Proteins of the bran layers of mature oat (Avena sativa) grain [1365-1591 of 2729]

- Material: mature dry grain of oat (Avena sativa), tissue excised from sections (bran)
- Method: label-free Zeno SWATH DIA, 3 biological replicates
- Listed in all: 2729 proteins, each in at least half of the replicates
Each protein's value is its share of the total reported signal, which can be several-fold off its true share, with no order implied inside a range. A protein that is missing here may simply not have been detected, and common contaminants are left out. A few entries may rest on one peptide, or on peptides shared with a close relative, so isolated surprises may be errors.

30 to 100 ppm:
ABCF1 (ABC transporter F family member 1) from Arabidopsis thaliana; ABCF4 (ABC transporter F family member 4) from Arabidopsis thaliana; AGAL3 (Alpha-galactosidase 3) from Arabidopsis thaliana; AGO2 (Protein argonaute 2) from Oryza sativa; ALG11 (GDP-Man:Man(3)GlcNAc(2)-PP-Dol alpha-1,2-mannosyltransferase) from Arabidopsis thaliana; ALS2 (Acetolactate synthase 2, chloroplastic) from Zea mays; AMPD (Probable AMP deaminase) from Oryza sativa; ANN5 (Annexin D5) from Arabidopsis thaliana; APP1 (Aminopeptidase P1) from Arabidopsis thaliana.
ARP4 (Actin-related protein 4) from Oryza sativa; At1g50920 (Nucleolar GTP-binding protein 1) from Arabidopsis thaliana; At1g64760 (Glucan endo-1,3-beta-glucosidase 8) from Arabidopsis thaliana; At2g47250 (Probable pre-mRNA-splicing factor ATP-dependent RNA helicase DEAH3) from Arabidopsis thaliana; At3g01520 (Universal stress protein A-like protein) from Arabidopsis thaliana; At3g03070 (NADH dehydrogenase [ubiquinone] iron-sulfur protein 6, mitochondrial) from Arabidopsis thaliana; At3g07680 (Transmembrane emp24 domain-containing protein p24beta2) from Arabidopsis thaliana; At3g12800 (Peroxisomal 2,4-dienoyl-CoA reductase [(3E)-enoyl-CoA-producing]) from Arabidopsis thaliana; At3g13860 (Chaperonin CPN60-like 2, mitochondrial) from Arabidopsis thaliana.
At3g17800 (UV-B-induced protein At3g17800, chloroplastic) from Arabidopsis thaliana; At3g18410 (NADH dehydrogenase [ubiquinone] 1 beta subcomplex subunit 10-B) from Arabidopsis thaliana; At3g26720 (Alpha-mannosidase At3g26720) from Arabidopsis thaliana; At4g34215 (Probable carbohydrate esterase At4g34215) from Arabidopsis thaliana; At5g03345 (Membrane magnesium transporter) from Arabidopsis thaliana; At5g13980 (Probable alpha-mannosidase At5g13980) from Arabidopsis thaliana; At5g50170 (C2 and GRAM domain-containing protein At5g50170) from Arabidopsis thaliana; At5g64460 (Phosphoglycerate mutase-like protein 1) from Arabidopsis thaliana; At5g64816 (Uncharacterized protein At5g64816) from Arabidopsis thaliana.
ATG3 (Autophagy-related protein 3) from Arabidopsis thaliana; AVESA.00001b.r3.1Cg0000042 (uncharacterized); AVESA.00001b.r3.1Dg0003366 (uncharacterized); AVESA.00001b.r3.2Cg0000117 (uncharacterized); AVESA.00001b.r3.6Ag0001952 (uncharacterized); AVPL2 (Pyrophosphate-energized membrane proton pump 3) from Arabidopsis thaliana; B''ALPHA/B''DELTA (Serine/threonine protein phosphatase 2A regulatory subunit B''alpha) from Arabidopsis thaliana; BPA1 (Binding partner of ACD11 1) from Arabidopsis thaliana; BSL1 (Serine/threonine-protein phosphatase BSL1 homolog) from Oryza sativa.
BXL7 (Probable beta-D-xylosidase 7) from Arabidopsis thaliana; CALM (Calmodulin) from Mougeotia scalaris; CAP1 (Cyclase-associated protein 1) from Arabidopsis thaliana; CARA (Carbamoyl phosphate synthase small chain, chloroplastic) from Oryza sativa; CBP20 (Nuclear cap-binding protein subunit 2) from Oryza sativa; CCL8 (Probable CoA ligase CCL8) from Humulus lupulus; CGS1 (Cystathionine gamma-synthase 1, chloroplastic) from Arabidopsis thaliana; CKL1 (Casein kinase 1-like protein 1) from Arabidopsis thaliana; CNX1 (Molybdopterin biosynthesis protein CNX1) from Arabidopsis thaliana.
COX6B-1 (Cytochrome c oxidase subunit 6b-1) from Arabidopsis thaliana; CSLF6 (Probable mixed-linked glucan synthase 6) from Oryza sativa; CSN4 (COP9 signalosome complex subunit 4) from Arabidopsis thaliana; CYP73A4 (Trans-cinnamate 4-monooxygenase) from Catharanthus roseus; CYSKP (Cysteine synthase, chloroplastic/chromoplastic) from Solanum tuberosum; DHBK (Putative 3,4-dihydroxy-2-butanone kinase) from Solanum lycopersicum; DHNAT1 (1,4-dihydroxy-2-naphthoyl-CoA thioesterase 1) from Arabidopsis thaliana; DIR2 (Dirigent protein 2) from Arabidopsis thaliana; DRG3 (Developmentally-regulated G-protein 3) from Arabidopsis thaliana.
DRP1C (Phragmoplastin DRP1C) from Arabidopsis thaliana; ECA4 (Calcium-transporting ATPase 4, endoplasmic reticulum-type) from Arabidopsis thaliana; ECHIA (Probable enoyl-CoA hydratase 1, peroxisomal) from Arabidopsis thaliana; EDA2 (Probable serine protease EDA2) from Arabidopsis thaliana; ERD7 (Protein EARLY-RESPONSIVE TO DEHYDRATION 7, chloroplastic) from Arabidopsis thaliana; ERDJ2 (DnaJ protein ERDJ2) from Oryza sativa; ERDJ3B (DnaJ protein ERDJ3B) from Oryza sativa; ETFA (Electron transfer flavoprotein subunit alpha, mitochondrial) from Oryza sativa; ETFB (Electron transfer flavoprotein subunit beta, mitochondrial) from Oryza sativa.
Exd1 (piRNA biogenesis protein EXD1) from Mus musculus; FDH (3-ketoacyl-CoA synthase 10) from Arabidopsis thaliana; FLA11 (Fasciclin-like arabinogalactan protein 11) from Arabidopsis thaliana; FLK (Flowering locus K homology domain) from Arabidopsis thaliana; FOLD2 (Bifunctional protein FolD 2) from Arabidopsis thaliana; FOLD4 (Bifunctional protein FolD 4, chloroplastic) from Arabidopsis thaliana; GAMMACAL1/GAMMACAL2 (Gamma carbonic anhydrase-like 1, mitochondrial) from Arabidopsis thaliana; GB210 (Nuclear pore complex protein GP210) from Arabidopsis thaliana; GDCSP (Glycine dehydrogenase (decarboxylating), mitochondrial) from Solanum tuberosum.
GDCST (Aminomethyltransferase, mitochondrial) from Solanum tuberosum; GGH1 (Gamma-glutamyl hydrolase 1) from Arabidopsis thaliana; GLPK (Glycerol kinase) from Arabidopsis thaliana; GRXS10 (Monothiol glutaredoxin-S10) from Oryza sativa; GSDA (Guanosine deaminase) from Arabidopsis thaliana; GSTF11 (Glutathione S-transferase F11) from Arabidopsis thaliana; GULLO2 (L-gulonolactone oxidase 2) from Arabidopsis thaliana; GYRB (DNA gyrase subunit B, chloroplastic/mitochondrial) from Oryza sativa; HAL3 (Phosphopantothenoylcysteine decarboxylase) from Oryza sativa.
hbdA (3-hydroxybutyryl-CoA dehydrogenase) from Bradyrhizobium diazoefficiens; HISN3 (1-(5-phosphoribosyl)-5-[(5-phosphoribosylamino)methylideneamino] imidazole-4-carboxamide isomerase HISN3, chloroplastic) from Arabidopsis thaliana; HISN7 (Bifunctional phosphatase IMPL2, chloroplastic) from Arabidopsis thaliana; HMGS (Hydroxymethylglutaryl-CoA synthase) from Arabidopsis thaliana; HSK (Homoserine kinase) from Arabidopsis thaliana; HSP21 (Small heat shock protein, chloroplastic) from Pisum sativum; ICL (Isocitrate lyase) from Oryza sativa; IF4E2 (Eukaryotic translation initiation factor isoform 4E-2) from Triticum aestivum; IF4G (Eukaryotic translation initiation factor 4G) from Triticum aestivum.
ISA2 (Isoamylase 2, chloroplastic) from Oryza sativa; JOKA2 (Protein JOKA2) from Solanum tuberosum; KU70 (ATP-dependent DNA helicase 2 subunit KU70) from Oryza sativa; LACS6 (Long chain acyl-CoA synthetase 6, peroxisomal) from Arabidopsis thaliana; lacZ (Beta-galactosidase) from Vibrio cholerae; lacZ (Beta-galactosidase) from Pseudoalteromonas haloplanktis; LEA14-A (Late embryogenesis abundant protein Lea14-A) from Gossypium hirsutum; Letm1 (Mitochondrial proton/calcium exchanger protein) from Mus musculus; LG2 (Transcription factor LG2) from Zea mays.
LIG1 (DNA ligase 1) from Arabidopsis thaliana; LRX2 (Leucine-rich repeat extensin-like protein 2) from Arabidopsis thaliana; LTP2-B (Non-specific lipid-transfer protein 2B) from Oryza sativa; MAN9 (Putative mannan endo-1,4-beta-mannosidase 9) from Oryza sativa; maoI (Primary amine oxidase) from Arthrobacter sp.; MAP2B (Methionine aminopeptidase 2B) from Arabidopsis thaliana; MEG5 (Protein MATERNALLY EXPRESSED GENE 5) from Zea mays; Mindy1 (Ubiquitin carboxyl-terminal hydrolase MINDY-1) from Mus musculus; MPC1 (Mitochondrial pyruvate carrier 1) from Arabidopsis thaliana.
MPK1 (Mitogen-activated protein kinase 1) from Oryza sativa; MSL5 (Mechanosensitive ion channel protein 5) from Arabidopsis thaliana; MTX1 (Mitochondrial outer membrane import complex protein METAXIN) from Arabidopsis thaliana; NANMT1 (Nicotinate N-methyltransferase 1) from Oryza sativa; NAT2 (Nucleobase-ascorbate transporter 2) from Arabidopsis thaliana; NBP35 (Cytosolic Fe-S cluster assembly factor NBP35) from Arabidopsis thaliana; ND2 (NADH-ubiquinone oxidoreductase chain 2) from Arabidopsis thaliana; NDA1 (Internal alternative NAD(P)H-ubiquinone oxidoreductase A1, mitochondrial) from Arabidopsis thaliana; NDC1 (Alternative NAD(P)H-ubiquinone oxidoreductase C1, chloroplastic/mitochondrial) from Arabidopsis thaliana.
ndufaf3 (NADH dehydrogenase [ubiquinone] 1 alpha subcomplex assembly factor 3) from Xenopus tropicalis; NFS2 (Cysteine desulfurase 1, chloroplastic) from Arabidopsis thaliana; NIFU4 (NifU-like protein 4, mitochondrial) from Arabidopsis thaliana; NMT2 (Phosphoethanolamine N-methyltransferase 2) from Arabidopsis thaliana; NSF (Vesicle-fusing ATPase) from Oryza sativa; Nt5c2 (Cytosolic purine 5'-nucleotidase) from Mus musculus; NUA (Nuclear-pore anchor) from Arabidopsis thaliana; NUDT16 (Nudix hydrolase 16, mitochondrial) from Arabidopsis thaliana; NUP155 (Nuclear pore complex protein NUP155) from Arabidopsis thaliana.
OAT (Ornithine aminotransferase, mitochondrial) from Oryza sativa; Os01g0256900 (Probable U6 snRNA-associated Sm-like protein LSm4) from Oryza sativa; Os01g0505400 (2-hydroxyacyl-CoA lyase) from Oryza sativa; Os01g0549400 (DEAD-box ATP-dependent RNA helicase 40) from Oryza sativa; Os01g0834700 (Zinc finger CCCH domain-containing protein 11) from Oryza sativa; Os01g0915200 (Cysteine proteinase inhibitor 4) from Oryza sativa; Os02g0139700 (Cycloartenol synthase) from Oryza sativa; Os03g0298800 (U2 small nuclear ribonucleoprotein B'') from Arabidopsis thaliana; Os06g0665900 (Thioredoxin O, mitochondrial) from Oryza sativa.
Os07g0549700 (Probable V-type proton ATPase subunit H) from Oryza sativa; Os07g0689300 (Lon protease homolog, mitochondrial) from Oryza sativa; Os09g0533100 (Pantothenate kinase 2) from Oryza sativa; Os11g0303600 (Flavonoid O-methyltransferase-like protein Os11g0303600) from Oryza sativa; OsI_017815 (REF/SRPP-like protein OsI_017815) from Oryza sativa; OTU1 (OVARIAN TUMOR DOMAIN-containing deubiquitinating enzyme 1) from Arabidopsis thaliana; PAP29 (Probable inactive purple acid phosphatase 29) from Arabidopsis thaliana; PCMP-H29 (Pentatricopeptide repeat-containing protein At2g41080) from Arabidopsis thaliana; PDIL5-1 (Protein disulfide isomerase-like 5-1) from Oryza sativa.
PDIL5-3 (Protein disulfide isomerase-like 5-3) from Oryza sativa; PDR2 (Probable manganese-transporting ATPase PDR2) from Arabidopsis thaliana; PEX7 (Peroxisome biogenesis protein 7) from Arabidopsis thaliana; PGKH (Phosphoglycerate kinase, chloroplastic) from Triticum aestivum; PGLR (Polygalacturonase) from Actinidia deliciosa; POLD1 (DNA polymerase delta catalytic subunit) from Oryza sativa; PP2A1 (Serine/threonine-protein phosphatase PP2A-1 catalytic subunit) from Oryza sativa; PP2A3 (Serine/threonine-protein phosphatase PP2A-3 catalytic subunit) from Oryza sativa; Ppme1 (Protein phosphatase methylesterase 1) from Mus musculus.
PRL2 (Protein pleiotropic regulator PRL2) from Arabidopsis thaliana; PRP8A (Pre-mRNA-processing-splicing factor 8A) from Arabidopsis thaliana; PTI11 (PTI1-like tyrosine-protein kinase 1) from Arabidopsis thaliana; PUB1 (Probable ubiquitin conjugation factor E4) from Arabidopsis thaliana; purH (Bifunctional purine biosynthesis protein PurH) from Bacillus mycoides; PURKE (Phosphoribosylaminoimidazole carboxylase, chloroplastic) from Vigna aconitifolia; PUX7 (Plant UBX domain-containing protein 7) from Arabidopsis thaliana; PUX8 (Plant UBX domain-containing protein 8) from Arabidopsis thaliana; PYD3 (Beta-ureidopropionase) from Arabidopsis thaliana.
PYL3 (Abscisic acid receptor PYL3) from Oryza sativa; RABC1 (Ras-related protein RABC1) from Arabidopsis thaliana; RACK1B (Small ribosomal subunit protein RACK1y) from Oryza sativa; RBP-P (RNA-binding protein P) from Oryza sativa; Rcc2 (Protein RCC2) from Mus musculus; RE2 (Retrovirus-related Pol polyprotein from transposon RE2) from Arabidopsis thaliana; REIL1 (Cytoplasmic 60S subunit biogenesis factor REI1 homolog 1) from Arabidopsis thaliana; RER3 (Protein RETICULATA-RELATED 3, chloroplastic) from Arabidopsis thaliana; RGLG3 (E3 ubiquitin-protein ligase RGLG3) from Arabidopsis thaliana.
RhGT1 (Anthocyanidin 5,3-O-glucosyltransferase) from Rosa hybrid; RL172 (Large ribosomal subunit protein uL22y) from Hordeum vulgare; RPE (Ribulose-phosphate 3-epimerase, chloroplastic) from Oryza sativa; RPL36 (Large ribosomal subunit protein eL36) from Daucus carota; RSZ21A (Serine/arginine-rich splicing factor RSZ21A) from Oryza sativa; RSZP21 (Serine/arginine-rich splicing factor RSZ21) from Oryza sativa; RUS6 (Protein root UVB sensitive 6) from Arabidopsis thaliana; SAD2 (Importin beta-like SAD2) from Arabidopsis thaliana; SBT1.5 (Subtilisin-like protease SBT1.5) from Arabidopsis thaliana.
SCL33 (Serine/arginine-rich SC35-like splicing factor SCL33) from Arabidopsis thaliana; SDH (Sorbitol dehydrogenase) from Arabidopsis thaliana; SDH5 (Succinate dehydrogenase subunit 5, mitochondrial) from Oryza sativa; SHH2 (Protein SAWADEE HOMEODOMAIN HOMOLOG 2) from Arabidopsis thaliana; SNF4 (Sucrose nonfermenting 4-like protein) from Arabidopsis thaliana; SNL3 (Paired amphipathic helix protein Sin3-like 3) from Arabidopsis thaliana; SODCC.2 (Superoxide dismutase [Cu-Zn] 2) from Mesembryanthemum crystallinum; SPAC23C4.09c (Uncharacterized protein C23C4.09c) from Schizosaccharomyces pombe; SPAPB24D3.06c (UPF0613 protein PB24D3.06c) from Schizosaccharomyces pombe.
SPS2 (Probable sucrose-phosphate synthase 2) from Oryza sativa; SRC2 (Protein SRC2) from Glycine max; SRP14 (Signal recognition particle 14 kDa protein) from Oryza sativa; srpra (Signal recognition particle receptor subunit alpha) from Dictyostelium discoideum; sti1 (Heat shock protein sti1 homolog) from Schizosaccharomyces pombe; STIC2 (Nucleoid-associated protein At2g24020, chloroplastic) from Arabidopsis thaliana; STK (STOREKEEPER protein) from Solanum tuberosum; STL2P (SEC12-like protein 2) from Arabidopsis thaliana; STT3B (Dolichyl-diphosphooligosaccharide--protein glycosyltransferase subunit STT3B) from Oryza sativa.
STY46 (Serine/threonine-protein kinase STY46) from Arabidopsis thaliana; SYP22 (Syntaxin-22) from Arabidopsis thaliana; Tbc1d15 (TBC1 domain family member 15) from Mus musculus; TD1 (Threonine dehydratase 1 biosynthetic, chloroplastic) from Solanum lycopersicum; TE2 (Acyl-coenzyme A thioesterase 2, chloroplastic) from Humulus lupulus; TENA2 (Bifunctional TENA2 protein) from Zea mays; TIC110 (Protein TIC110, chloroplastic) from Arabidopsis thaliana; TIC22 (Protein TIC 22, chloroplastic) from Pisum sativum; TIM9 (Mitochondrial import inner membrane translocase subunit Tim9) from Oryza sativa.
TIP1-1 (Aquaporin TIP1-1) from Zea mays; tm-1 (ToMV susceptible protein tm-1(GCR26)) from Solanum lycopersicum; TMN3 (Transmembrane 9 superfamily member 3) from Arabidopsis thaliana; TOC159 (Translocase of chloroplast 159, chloroplastic) from Arabidopsis thaliana; TOL3 (TOM1-like protein 3) from Arabidopsis thaliana; TPR3 (Protein TPR3) from Oryza sativa; TRAPPC3 (Trafficking protein particle complex subunit 3) from Gallus gallus; TY3B-G (Transposon Ty3-G Gag-Pol polyprotein) from Saccharomyces cerevisiae; U2AF65A (Splicing factor U2af large subunit A) from Oryza sativa.
UBP6 (Ubiquitin carboxyl-terminal hydrolase 6) from Arabidopsis thaliana; UGT13 (UDP-glucosyltransferase UGT13248) from Hordeum vulgare; UGT85A24 (7-deoxyloganetin glucosyltransferase) from Gardenia jasminoides; URH1 (Probable uridine nucleosidase 1) from Oryza sativa; USP (UDP-sugar pyrophosphorylase) from Oryza sativa; VAMP714 (Vesicle-associated membrane protein 714) from Arabidopsis thaliana; VAMP725 (Vesicle-associated membrane protein 725) from Arabidopsis thaliana; VHA-a3 (V-type proton ATPase subunit a3) from Arabidopsis thaliana; VHA-F (V-type proton ATPase subunit F) from Arabidopsis thaliana.
VPA0103 (Macro domain-containing protein VPA0103) from Vibrio parahaemolyticus; XPO7 (Exportin-7) from Gallus gallus.